## PC 15:0_22:6

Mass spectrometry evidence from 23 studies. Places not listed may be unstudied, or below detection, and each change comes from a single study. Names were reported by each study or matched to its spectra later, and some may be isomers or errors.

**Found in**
- heart (Mus musculus) — 3 studies
- blood plasma (Mus musculus) — 3 studies
- blood plasma (Homo sapiens) — 2 studies
- liver (Mus musculus) — 2 studies
- skeletal muscle (Danio rerio) — 1 study
- dried blood spots (Homo sapiens) — 1 study
- blood serum (Homo sapiens) — 1 study
- MCF-7 cells (Homo sapiens) — 1 study
- A549 cells (Homo sapiens) — 1 study
- MIA PaCa-2 cells (Homo sapiens) — 1 study
- blood (Homo sapiens) — 1 study
- HT-1080 cells (Homo sapiens) — 1 study
- brown adipose tissue (Mus musculus) — 1 study
- skeletal muscle (Mus musculus) — 1 study
- testis (Mus musculus) — 1 study
- blood serum (Mus musculus) — 1 study
- heart ventricle (Mus musculus) — 1 study
- bone marrow-derived macrophages (Mus musculus) — 1 study
- white adipose tissue (Myotis lucifugus) — 1 study

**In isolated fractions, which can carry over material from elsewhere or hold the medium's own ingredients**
- skeletal muscle, mitochondria (Homo sapiens) — 1 study
- skeletal muscle, mitochondria (Mus musculus) — 1 study
- kidney cortex, mitochondria (Rattus norvegicus) — 1 study

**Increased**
- adipose tissue of wild-caught male Mozambique tilapia from Loskop Dam; pansteatitis vs healthy, in males: 1.8× (n=9)
- serum of adult male C57BL/6 mice; deoxycholic acid in drinking water vs plain water, both on chow diet: 1.9× (n=11)
- bone marrow-derived macrophages from mice; LPS plus IFNγ vs untreated: 2.4× (n=4)

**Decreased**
- human A549 lung cancer cells with doxycycline-inducible NRF2 shRNA and rescue construct; full-length NRF2 vs luciferase construct, both with doxycycline: 1.5× (n=4)
- atria of approximately 20-week-old female FVB/N mice; dnPI3K transgene (homozygous) vs non-transgenic, females: 1.8× (n=10)
- blood plasma of 26-week-old female mice; alkylglycerol diet vs standard chow, in dilated cardiomyopathy: 1.6× (n=7)
- blood plasma of 26-week-old female mice; alkylglycerol diet vs standard chow, in non-transgenic mice: 1.6× (n=11)
- ventricles of 26-week-old female mice; dilated cardiomyopathy vs non-transgenic, both on standard chow: 1.7× (n=8)
- ventricles of 26-week-old male mice; dilated cardiomyopathy vs non-transgenic, both on standard chow: 1.8× (n=7)
- liver of 8-10 week old male C57BL/6J mice; Fads2 knockout vs wild type: 1.6× (n=3)